Saccharomyces cerevisiae NUP120 (Nucleoporin NUP120) [P35729]

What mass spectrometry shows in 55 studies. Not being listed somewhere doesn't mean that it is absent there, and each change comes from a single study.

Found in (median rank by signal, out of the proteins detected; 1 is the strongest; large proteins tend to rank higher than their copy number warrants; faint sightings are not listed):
- cultured cells	#1700 of 3600 (48 studies, middle half 1200 to 1900)
- meiotic cells	#1500 of 2600 (1 study)

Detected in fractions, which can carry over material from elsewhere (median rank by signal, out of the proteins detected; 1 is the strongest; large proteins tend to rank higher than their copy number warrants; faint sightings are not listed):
- cultured cells, 6,000 g pellet	#580 of 4000 (1 study)
- cultured cells, ribosomes	#420 of 1900 (1 study)
- cultured cells, mitochondria	#620 of 3000 (1 study)
- cultured cells, nucleus	#690 of 3400 (1 study)
- cultured cells, insoluble fraction	#830 of 3300 (1 study)
- cultured cells, chromatin	#1000 of 4300 (2 studies, 880 to 1200)
- cultured cells, 3,000 g pellet	#1100 of 3900 (1 study)

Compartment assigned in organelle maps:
- nuclear envelope	yeast cells

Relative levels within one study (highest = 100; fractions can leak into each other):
- fractions of cultured cells: 6,000 g pellet 100, 3,000 g pellet 49, 1,000 g pellet 36, 12,000 g pellet 24, down to 78,000 g pellet 1

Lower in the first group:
- clarified lysate of Saccharomyces cerevisiae BY4742 cells from log-phase culture; desiccated and rehydrated soluble fraction vs total lysate: 2.4× (n=3)

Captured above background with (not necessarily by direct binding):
- anti-GFP pull-downs from Saccharomyces cerevisiae cells expressing GFP or GFP-Sgt1; GFP-Sgt1 pull-down vs GFP alone, at 30 °C: 2× (n=4)

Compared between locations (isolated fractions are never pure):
- high-speed sedimentation fractions of cross-linked lysate of Saccharomyces cerevisiae cells expressing Myc-tagged Tpk3; pellet vs supernatant fraction, unstressed: 3.6× higher (n=3)